**GSR (Glutathione reductase) in Bos taurus**

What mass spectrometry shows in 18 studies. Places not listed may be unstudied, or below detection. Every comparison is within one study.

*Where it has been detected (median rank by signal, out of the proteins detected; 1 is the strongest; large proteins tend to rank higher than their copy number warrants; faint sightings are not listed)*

oocytes — rank 110 of 700 (2 studies, 82 to 130)
rumen epithelium — rank 290 of 3000 (1 study)
4-6 cell embryo — rank 240 of 1600 (1 study)
embryo — rank 280 of 1700 (1 study)
8-12 cell embryo — rank 280 of 1600 (1 study)
submandibular gland — rank 640 of 3100 (1 study)
testis — rank 810 of 4400 (1 study)
milk somatic cells — rank 540 of 1500 (1 study)
kidney — rank 1200 of 5200 (1 study)
blastocyst — rank 760 of 2200 (2 studies, 740 to 770)
endometrial epithelial cells — rank 690 of 1700 (1 study)
MDBK cells (Bos taurus with Caprine alphaherpesvirus 1) — rank 1300 of 3100 (1 study)
MDBK cells — rank 1300 of 3100 (1 study)
arcuate nucleus — rank 1600 of 4300 (1 study)
sperm — rank 1200 of 2100 (2 studies, 1100 to 1200)
granulosa cells — rank 2100 of 4100 (1 study)
anterior pituitary — rank 2600 of 3800 (1 study)

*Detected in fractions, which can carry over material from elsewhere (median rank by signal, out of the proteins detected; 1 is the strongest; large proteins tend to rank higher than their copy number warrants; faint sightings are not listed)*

endometrium, decellularized extracellular matrix — rank 250 of 1900 (1 study)
oviduct, decellularized extracellular matrix — rank 310 of 2500 (1 study)
ovarian cortex, decellularized extracellular matrix — rank 360 of 1900 (1 study)
ovarian medulla, decellularized extracellular matrix — rank 480 of 2200 (1 study)

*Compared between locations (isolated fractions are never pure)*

ovarian cortex vs ovarian medulla, in Bos taurus decellularized extracellular matrix: 1.6× higher (n=10)